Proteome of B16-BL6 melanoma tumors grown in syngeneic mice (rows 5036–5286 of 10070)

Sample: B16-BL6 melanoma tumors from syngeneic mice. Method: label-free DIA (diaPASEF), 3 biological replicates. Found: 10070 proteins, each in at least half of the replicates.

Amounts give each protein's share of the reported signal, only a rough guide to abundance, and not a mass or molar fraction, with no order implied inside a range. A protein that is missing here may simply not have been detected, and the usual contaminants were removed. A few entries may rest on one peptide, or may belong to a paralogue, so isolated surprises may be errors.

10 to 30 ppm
L-aminoadipate-semialdehyde dehydrogenase-phosphopantetheinyl transferase (Aasdhppt) [Q9CQF6]; ATP-binding cassette sub-family A member 7 (Abca7) [Q91V24]; Alpha/beta hydrolase domain-containing protein 17B (Abhd17b) [Q7M759]; Acylphosphatase-2 (Acyp2) [P56375]; A disintegrin and metalloproteinase with thrombospondin motifs 16 (Adamts16) [Q69Z28]; Zinc finger protein AEBP2 (Aebp2) [Q9Z248]; Actin filament-associated protein 1 (Afap1) [Q80YS6]; A-kinase anchor protein 8-like (Akap8l) [Q9R0L7]; Ankyrin repeat and IBR domain-containing protein 1 (Ankib1) [Q6ZPS6]; Ankyrin repeat domain-containing protein 40 (Ankrd40) [Q5SUE8]; Anthrax toxin receptor 1 (Antxr1) [Q9CZ52]; Apolipoprotein C-IV (Apoc4) [Q61268]; Arf-GAP with SH3 domain, ANK repeat and PH domain-containing protein 1 (Asap1) [Q9QWY8]; Activating signal cointegrator 1 complex subunit 1 (Ascc1) [Q9D8Z1]; Activating signal cointegrator 1 complex subunit 2 (Ascc2) [Q91WR3]; Sarcoplasmic/endoplasmic reticulum calcium ATPase 3 (Atp2a3) [Q64518]; Plasma membrane calcium-transporting ATPase 4 (Atp2b4) [Q6Q477]; Beta-1,4-galactosyltransferase 7 (B4galt7) [Q8R087]; BCAS3 microtubule associated cell migration factor (Bcas3) [Q8CCN5]; Biogenesis of lysosome-related organelles complex 1 subunit 5 (Bloc1s5) [Q8R015]; Polycomb complex protein BMI-1 (Bmi1) [P25916]; BLOC-1-related complex subunit 6 (Borcs6) [Q9D6W8]; Bromodomain-containing protein 7 (Brd7) [O88665]; BUD13 homolog (Bud13) [Q8R149]; Nuclear nucleic acid-binding protein C1D (C1d) [O35473]; Complement C1r-A subcomponent (C1ra) [Q8CG16]; Complement component C9 (C9) [P06683]; CDK2-associated and cullin domain-containing protein 1 (Cacul1) [Q8R0X2].
Calpain-15 (Capn15) [Q9JLG8]; Coiled-coil domain-containing protein 50 (Ccdc50) [Q810U5]; Coiled-coil domain-containing protein 91 (Ccdc91) [Q9D8L5]; Cerebral cavernous malformations protein 2 homolog (Ccm2) [Q8K2Y9]; G1/S-specific cyclin-D3 (Ccnd3) [P30282]; Cyclin-L1 (Ccnl1) [Q52KE7]; Anaphase-promoting complex subunit CDC26 (Cdc26) [Q99JP4]; Borealin (Cdca8) [Q8BHX3]; Cyclin-dependent kinase inhibitor 1 (Cdkn1a) [P39689]; Chromodomain-helicase-DNA-binding protein 8 (Chd8) [Q09XV5]; CKLF-like MARVEL transmembrane domain-containing protein 5 (Cmtm5) [Q9D6G9]; Nuclear envelope phosphatase-regulatory subunit 1 (Cnep1r1) [Q3UJ81]; Cordon-bleu protein-like 1 (Cobll1) [Q3UMF0]; Conserved oligomeric Golgi complex subunit 3 (Cog3) [Q8CI04]; Collagen alpha-1(XI) chain (Col11a1) [Q61245]; Collagen alpha-1(V) chain (Col5a1) [O88207]; Cardiolipin synthase (CMP-forming) (Crls1) [Q80ZM8]; Cathepsin K (Ctsk) [P55097]; CXXC-type zinc finger protein 1 (Cxxc1) [Q9CWW7]; NADPH oxidase 2 (Cybb) [Q61093]; Cytochrome P450 2J6 (Cyp2j6) [O54750]; Leukotriene-B4 omega-hydroxylase 3 (Cyp4f14) [Q9EP75]; DDB1- and CUL4-associated factor 1 (Dcaf1) [Q80TR8]; L-dopachrome tautomerase (Dct) [P29812]; DET1- and DDB1-associated protein 1 (Dda1) [Q9D9Z5]; Discoidin domain-containing receptor 2 (Ddr2) [Q62371]; Microprocessor complex subunit DGCR8 (Dgcr8) [Q9EQM6]; 2-oxoadipate dehydrogenase complex component E1 (Dhtkd1) [A2ATU0].
Putative ATP-dependent RNA helicase DHX57 (Dhx57) [Q6P5D3]; Docking protein 1 (Dok1) [P97465]; 2-(3-amino-3-carboxypropyl)histidine synthase subunit 2 (Dph2) [Q9CR25]; Dipeptidyl peptidase 9 (Dpp9) [Q8BVG4]; Sister chromatid cohesion protein DCC1 (DSCC1) [Q14AI0]; E3 ubiquitin-protein ligase DTX3L (Dtx3l) [Q3UIR3]; Segment polarity protein dishevelled homolog DVL-2 (Dvl2) [Q60838]; Dysferlin (Dysf) [Q9ESD7]; Enhancer of mRNA-decapping protein 3 (Edc3) [Q8K2D3]; Echinoderm microtubule-associated protein-like 4 (Eml4) [Q3UMY5]; Band 4.1-like protein 1 (Epb41l1) [Q9Z2H5]; 3'-5' exoribonuclease 1 (Eri1) [Q7TMF2]; Ethanolamine kinase 1 (Etnk1) [Q9D4V0]; Transcription factor ETV6 (Etv6) [P97360]; Exocyst complex component 5 (Exoc5) [Q3TPX4]; Exocyst complex component 6B (Exoc6b) [A6H5Z3]; F-box only protein 42 (Fbxo42) [Q6PDJ6]; Protein fem-1 homolog B (Fem1b) [Q9Z2G0]; FGFR1 oncogene partner 2 homolog (Fgfr1op2) [Q9CRA9]; Bis(5'-adenosyl)-triphosphatase (Fhit) [O89106]; Acidic fibroblast growth factor intracellular-binding protein (Fibp) [Q9JI19]; Peptidyl-prolyl cis-trans isomerase FKBP11 (Fkbp11) [Q9D1M7]; Flavin-containing monooxygenase 5 (Fmo5) [P97872]; Frizzled-2 (Fzd2) [Q9JIP6]; Gem-associated protein 2 (Gemin2) [Q9CQQ4]; GH3 domain-containing protein (Ghdc) [Q99J23]; GTPase IMAP family member 4 (Gimap4) [Q99JY3]; Platelet glycoprotein Ib beta chain (Gp1bb) [P56400].
Protein GPR108 (Gpr108) [Q91WD0]; GrpE protein homolog 2, mitochondrial (Grpel2) [O88396]; Hydroxyacylglutathione hydrolase, mitochondrial (Hagh) [Q99KB8]; HAUS augmin-like complex subunit 8 (Haus8) [Q99L00]; HEAT repeat-containing protein 5A (Heatr5a) [Q5PRF0]; Protein Hikeshi (Hikeshi) [Q9DD02]; Homeodomain-interacting protein kinase 2 (Hipk2) [Q9QZR5]; High mobility group protein 20A (Hmg20a) [Q9DC33]; BLOC-2 complex member HPS6 (Hps6) [Q8BLY7]; Heat shock protein beta-8 (Hspb8) [Q9JK92]; Interferon-induced transmembrane protein 3 (Ifitm3) [Q9CQW9]; Intraflagellar transport protein 43 homolog (Ift43) [Q9DA69]; Ig heavy chain V region 1-62-3 (Ighv1-62-3/Ighv1-72) [P01754]; Importin-13 (Ipo13) [Q8K0C1]; IQ motif and SEC7 domain-containing protein 2 (Iqsec2) [Q5DU25]; Iron-sulfur cluster assembly 1 homolog, mitochondrial (Isca1) [Q9D924]; Immunoglobulin J chain (Jchain) [P01592]; JmjC domain-containing protein 8 (Jmjd8) [Q3TA59]; Lysine-specific demethylase 2A (Kdm2a) [P59997]; Lysine-specific demethylase 3B (Kdm3b) [Q6ZPY7]; Kinesin-like protein KIF15 (Kif15) [Q6P9L6]; Kinesin-like protein KIF22 (Kif22) [Q3V300]; Protein KRI1 homolog (Kri1) [Q8VDQ9]; Low-density lipoprotein receptor class A domain-containing protein 3 (Ldlrad3) [A2AR95]; Phospholysine phosphohistidine inorganic pyrophosphate phosphatase (Lhpp) [Q9D7I5]; Low-density lipoprotein receptor-related protein 1B (Lrp1b) [Q9JI18]; ADP-ribose glycohydrolase MACROD1 (Macrod1) [Q922B1]; Protein MANBAL (Manbal) [Q9D8X0].
Membrane-bound glycerophospholipid O-acyltransferase 2 (Mboat2) [Q8R3I2]; Multiple coagulation factor deficiency protein 2 homolog (Mcfd2) [Q8K5B2]; Chromatin modification-related protein MEAF6 (Meaf6) [Q2VPQ9]; Methyl-CpG-binding protein 2 (Mecp2) [Q9Z2D6]; Mediator of RNA polymerase II transcription subunit 24 (Med24) [Q99K74]; Mediator of RNA polymerase II transcription subunit 25 (Med25) [Q8VCB2]; Methyltransferase-like 26 (Mettl26) [Q9DCS2]; E3 ubiquitin-protein ligase MGRN1 (Mgrn1) [Q9D074]; E3 ubiquitin-protein ligase MIB1 (Mib1) [Q80SY4]; Target of rapamycin complex subunit LST8 (Mlst8) [Q9DCJ1]; Multimerin-2 (Mmrn2) [A6H6E2]; Large ribosomal subunit protein mL54 (Mrpl54) [Q9CPW3]; Metallothionein-2 (Mt2) [P02798]; Myosin regulatory light polypeptide 9 (Myl9) [Q9CQ19]; NAD kinase (Nadk) [P58058]; Neuron navigator 1 (Nav1) [Q8CH77]; Nuclear distribution protein nudE homolog 1 (Nde1) [Q9CZA6]; NADH dehydrogenase [ubiquinone] 1 alpha subcomplex subunit 4-like 2 (Ndufa4l2) [Q4FZG9]; Neogenin (Neo1) [P97798]; Neuropilin and tolloid-like protein 1 (Neto1) [Q8R4I7]; Nuclear factor NF-kappa-B p105 subunit (Nfkb1) [P25799]; Nuclear factor NF-kappa-B p100 subunit (Nfkb2) [Q9WTK5]; Neuronal cell adhesion molecule (Nrcam) [Q810U4]; Histone-lysine N-methyltransferase NSD2 (Nsd2) [Q8BVE8]; tRNA N6-adenosine threonylcarbamoyltransferase, mitochondrial (Osgepl1) [Q6PEB4]; Esterase OVCA2 (Ovca2) [Q9D7E3]; Peroxisomal N(1)-acetyl-spermine/spermidine oxidase (Paox) [Q8C0L6]; Protein mono-ADP-ribosyltransferase PARP3 (Parp3) [Q3ULW8].
Phosphatidylcholine transfer protein (Pctp) [P53808]; 3-phosphoinositide-dependent protein kinase 1 (Pdpk1) [Q9Z2A0]; p53 and DNA damage-regulated protein 1 (Pdrg1) [P59048]; All trans-polyprenyl-diphosphate synthase PDSS2 (Pdss2) [Q33DR3]; Platelet endothelial cell adhesion molecule (Pecam1) [Q08481]; Peroxisome biogenesis factor 10 (Pex10) [B1AUE5]; Platelet factor 4 (Pf4) [Q9Z126]; Phosphorylase b kinase regulatory subunit beta (Phkb) [Q7TSH2]; GPI ethanolamine phosphate transferase 3, catalytic subunit (Pigo) [Q9JJI6]; Phosphatidylinositol 3-kinase regulatory subunit alpha (Pik3r1) [P26450]; Polycystin-2 (Pkd2) [O35245]; Urokinase-type plasminogen activator (Plau) [P06869]; Plexin-B1 (Plxnb1) [Q8CJH3]; Patatin-like phospholipase domain-containing protein 5 (Pnpla5) [Q32LZ8]; DNA polymerase delta subunit 3 (Pold3) [Q9EQ28]; DNA-directed RNA polymerase, mitochondrial (Polrmt) [Q8BKF1]; Peptidyl-prolyl cis-trans isomerase-like 3 (Ppil3) [Q9D6L8]; Protein phosphatase 1 regulatory subunit 12C (Ppp1r12c) [Q3UMT1]; Serine/threonine-protein phosphatase 4 regulatory subunit 3B (Ppp4r3b) [Q922R5]; Serine/threonine-protein phosphatase 6 regulatory subunit 2 (Ppp6r2) [Q8R3Q2]; 5'-AMP-activated protein kinase catalytic subunit alpha-2 (Prkaa2) [Q8BRK8]; Protein kinase C delta type (Prkcd) [P28867]; Prolyl-tRNA synthetase associated domain-containing protein 1 (Prorsd1) [Q9D820]; Phosphatidylinositol 3,4,5-trisphosphate 3-phosphatase and dual-specificity protein phosphatase PTEN (Pten) [O08586]; Tyrosine-protein phosphatase non-receptor type 14 (Ptpn14) [Q62130]; Ras-related protein Rab-2B (Rab2b) [P59279]; Ras-related protein Rab-30 (Rab30) [Q923S9]; RNA-binding protein 38 (Rbm38) [Q62176].
RNA-binding motif protein, X-linked 2 (Rbmx2) [Q8R0F5]; Receptor expression-enhancing protein 6 (Reep6) [Q9JM62]; E3 ubiquitin-protein ligase RFWD3 (Rfwd3) [Q8CIK8]; RAB6A-GEF complex partner protein 2 (Rgp1) [Q8BHT7]; Ribonuclease 4 (Rnase4) [Q9JJH1]; E3 ubiquitin-protein ligase RNF170 (Rnf170) [Q8CBG9]; E3 ubiquitin-protein ligase RNF181 (Rnf181) [Q9CY62]; Ribosomal protein eL22-like 1 (Rpl22l1) [Q9D7S7]; Ribosomal protein S6 kinase alpha-1 (Rps6ka1) [P18653]; Pseudouridylate synthase RPUSD4, mitochondrial (Rpusd4) [Q9CWX4]; Ribonucleoside-diphosphate reductase subunit M2 B (Rrm2b) [Q6PEE3]; Protein SAAL1 (Saal1) [Q9D2C2]; Protein Z-dependent protease inhibitor (Serpina10) [Q8R121]; Histone-lysine N-methyltransferase SETD1A (Setd1a) [E9PYH6]; Splicing factor, suppressor of white-apricot homolog (Sfswap) [Q3USH5]; Shieldin complex subunit 1 (Shld1) [Q9D112]; Signal-induced proliferation-associated protein 1 (Sipa1) [P46062]; Monocarboxylate transporter 13 (Slc16a13) [Q8CE94]; Sodium-dependent phosphate transporter 2 (Slc20a2) [Q80UP8]; Mitochondrial ornithine transporter 1 (Slc25a15) [Q9WVD5]; Solute carrier family 25 member 16 (Slc25a16) [Q8C0K5]; Nucleotide sugar transporter SLC35B4 (Slc35b4) [Q8CIA5]; GDP-fucose transporter 1 (Slc35c1) [Q8BLX4]; Sodium-coupled neutral amino acid transporter 7 (Slc38a7) [Q8BWH0]; Solute carrier family 49 member 4 (Slc49a4) [Q8BFQ6]; Structural maintenance of chromosomes protein 5 (Smc5) [Q8CG46]; Structural maintenance of chromosomes protein 6 (Smc6) [Q924W5]; Alpha-1-syntrophin (Snta1) [Q61234].
Sorting nexin-14 (Snx14) [Q8BHY8]; Son of sevenless homolog 1 (Sos1) [Q62245]; Transcription factor SOX-9 (Sox9) [Q04887]; Cytospin-B (Specc1) [Q5SXY1]; StAR-related lipid transfer protein 7, mitochondrial (Stard7) [Q8R1R3]; Signal transducer and activator of transcription 5A (Stat5a) [P42230]; Serine/threonine-protein kinase 11-interacting protein (Stk11ip) [Q3TAA7]; Serine/threonine-protein kinase 25 (Stk25) [Q9Z2W1]; Spermatid perinuclear RNA-binding protein (Strbp) [Q91WM1]; Syntaxin-binding protein 5 (Stxbp5) [Q8K400]; Protein SYS1 homolog (Sys1) [Q78S06]; Transforming acidic coiled-coil-containing protein 3 (Tacc3) [Q9JJ11]; Testis-expressed protein 30 (Tex30) [Q3TUU5]; Thrombospondin type-1 domain-containing protein 7A (Thsd7a) [Q69ZU6]; Transmembrane protein 135 (Tmem135) [Q9CYV5]; Transmembrane protein 18 (Tmem18) [Q3TUD9]; Transmembrane protein 237 (Tmem237) [Q3V0J1]; Transmembrane protein 242 (Tmem242) [Q8VCR3]; Protein O-mannosyl-transferase TMEM260 (Tmem260) [Q8BMD6]; Proton-transporting V-type ATPase complex assembly regulator TMEM9 (Tmem9) [Q9CR23]; Tensin-3 (Tns3) [Q5SSZ5]; Target of EGR1 protein 1 (Toe1) [Q9D2E2]; DNA topoisomerase 3-beta-1 (Top3b) [Q9Z321]; Tumor protein D53 (Tpd52l1) [O54818]; Trafficking protein particle complex subunit 9 (Trappc9) [Q3U0M1]; tRNA-splicing endonuclease subunit Sen34 (Tsen34) [Q8BMZ5]; Tetraspanin-4 (Tspan4) [Q9DCK3]; U5 small nuclear ribonucleoprotein TSSC4 (Tssc4) [Q9JHE7].
Tetratricopeptide repeat protein 9C (Ttc9c) [Q810A3]; Ubiquitin-associated and SH3 domain-containing protein B (Ubash3b) [Q8BGG7]; Ubiquitin-conjugating enzyme E2 A (Ube2a) [Q9Z255]; Ubiquitin-like protein 7 (Ubl7) [Q91W67]; Ubiquitin-conjugating enzyme E2 variant 3 (Uevld) [Q3U1V6]; Ceramide glucosyltransferase (Ugcg) [O88693]; Regulator of nonsense transcripts 2 (Upf2) [A2AT37]; Ubiquinol-cytochrome-c reductase complex assembly factor 3 (Uqcc3) [Q8K2T4]; Ubiquitin carboxyl-terminal hydrolase 48 (Usp48) [Q3V0C5]; Probable U3 small nucleolar RNA-associated protein 11 (Utp11) [Q9CZJ1]; UV radiation resistance-associated protein (Uvrag) [Q8K245]; Vacuolar protein sorting-associated protein 37B (Vps37b) [Q8R0J7]; WASH complex subunit 3 (Washc3) [Q9CR27]; WW domain-binding protein 4 (Wbp4) [Q61048]; WD repeat-containing protein 44 (Wdr44) [Q6NVE8]; WD repeat domain phosphoinositide-interacting protein 4 (Wdr45) [Q91VM3]; WD repeat-containing protein 70 (Wdr70) [Q3TWF6]; WD repeat-containing protein 81 (Wdr81) [Q5ND34]; WD repeat domain phosphoinositide-interacting protein 1 (Wipi1) [Q8R3E3]; DNA repair protein XRCC4 (Xrcc4) [Q924T3]; Protein YIF1A (Yif1a) [Q91XB7]; Zinc finger CCCH domain-containing protein 18 (Zc3h18) [Q0P678]; Zinc finger CCHC domain-containing protein 10 (Zcchc10) [Q9CX48]; Palmitoyltransferase ZDHHC5 (Zdhhc5) [Q8VDZ4]; Zinc finger FYVE domain-containing protein 1 (Zfyve1) [Q810J8]; Cytoplasmic 60S subunit biogenesis factor ZNF622 (Znf622) [Q91VY9]; Zinc finger HIT domain-containing protein 3 (Znhit3) [Q9CQK1].